## REEP5 – Receptor expression-enhancing protein, Sus scrofa [F1RLG5]

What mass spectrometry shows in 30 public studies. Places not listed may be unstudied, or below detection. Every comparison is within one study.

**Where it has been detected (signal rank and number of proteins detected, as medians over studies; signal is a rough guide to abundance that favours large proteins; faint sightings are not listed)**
- right ventricle — no. 250 of 5000 (1 study)
- lung — no. 270 of 4600 (1 study)
- left ventricle — no. 280 of 5000 (1 study)
- left atrium — no. 340 of 5200 (1 study)
- right atrium — no. 360 of 5200 (1 study)
- pancreas — no. 520 of 6500 (2 studies, 360 to 690)
- heart — no. 370 of 2400 (1 study)
- endometrium — no. 560 of 5100 (1 study)
- heart left ventricle — no. 400 of 2400 (2 studies, 360 to 440)
- anterior pituitary cells — no. 650 of 6400 (1 study)
- pancreatic ductal organoids — no. 840 of 8300 (1 study)
- fermented sausage (Sus scrofa with Lactococcus lactis) — no. 420 of 1900 (1 study)
- breast — no. 450 of 2200 (1 study)
- longissimus dorsi muscle — no. 760 of 5100 (1 study)
- stomach pylorus — no. 590 of 3000 (1 study)
- caudate nucleus — no. 780 of 5100 (1 study)
- proximal colon — no. 680 of 3500 (1 study)
- distal colon — no. 710 of 3200 (1 study)
- glomerulus — no. 500 of 1400 (1 study)
- IPEC-J2 cells (Sus scrofa with Salmonella enterica) — no. 650 of 2100 (1 study)
- peripheral blood mononuclear cells — no. 770 of 2800 (1 study)
- skeletal muscle — no. 410 of 780 (1 study)
- lung lower lobe — no. 850 of 3200 (1 study)
- cerebral cortex — no. 1000 of 4600 (1 study)
- liver — no. 1200 of 5600 (1 study)
- IPEC-J2 cells — no. 740 of 2000 (1 study)
- lung upper lobe — no. 950 of 2900 (1 study)
- cecum — no. 1100 of 3500 (1 study)
- lung — no. 1300 of 4200 (2 studies, 990 to 1600)
- skeletal muscle — no. 900 of 1900 (2 studies, 480 to 1300)
- kidney — no. 1300 of 3300 (1 study)
- jejunum (Sus scrofa domesticus with Porcine epidemic diarrhea virus) — no. 820 of 1300 (1 study)
- artery — no. 1100 of 2100 (1 study)
- sperm — no. 1000 of 1800 (1 study)
- jejunum — no. 900 of 1300 (1 study)
- airway leukocytes — no. 1200 of 2400 (1 study)
- sperm — no. 1100 of 1700 (1 study)
- duodenum — no. 1600 of 3500 (1 study)
- jejunum — no. 1700 of 3500 (1 study)
- ileum — no. 1800 of 3300 (1 study)
- granulosa cells — no. 2400 of 4300 (1 study)

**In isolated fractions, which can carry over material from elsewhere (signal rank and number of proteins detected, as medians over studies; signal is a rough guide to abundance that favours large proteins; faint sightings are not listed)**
- gastric parietal cells, tubulovesicles — no. 300 of 2400 (1 study)
- gastric parietal cells, stimulation-associated vesicles — no. 300 of 2400 (1 study)
- breast, decellularized extracellular matrix — no. 380 of 1300 (1 study)

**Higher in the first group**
- longissimus dorsi muscle of large-body Lijiang pigs; 6 months vs 0 months old, large-body Lijiang pigs: 2.1× (n=3)